== ndufs6 (NADH dehydrogenase [ubiquinone] iron-sulfur protein 6, mitochondrial), Danio rerio ==

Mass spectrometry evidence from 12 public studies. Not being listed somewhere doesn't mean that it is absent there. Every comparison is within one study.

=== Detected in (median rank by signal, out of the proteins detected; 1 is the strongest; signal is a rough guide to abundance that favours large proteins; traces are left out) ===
ventricle: rank 300 of 5000 (1 study)
atrium: rank 350 of 5300 (1 study)
endothelial cells: rank 260 of 2000 (1 study)
heart atrium: rank 230 of 830 (1 study)
liver: rank 840 of 5200 (1 study)
tectum and habenula: rank 350 of 720 (1 study)
heart: rank 460 of 1200 (1 study)
telencephalon: rank 420 of 700 (1 study)
larval trunk: rank 1200 of 5700 (1 study)
eye: rank 940 of 2700 (1 study)
larva: rank 2300 of 6000 (1 study)
sperm: rank 2600 of 4700 (1 study)

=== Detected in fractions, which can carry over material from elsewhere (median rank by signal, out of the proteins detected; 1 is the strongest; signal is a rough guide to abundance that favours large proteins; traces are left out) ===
skeletal muscle, mitochondria: rank 110 of 1100 (1 study)

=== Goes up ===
zebrafish PAC2 embryonic cell line cultured cells | day 14 (stationary phase) vs day 8 (exponential phase) | 1.7× (n=4)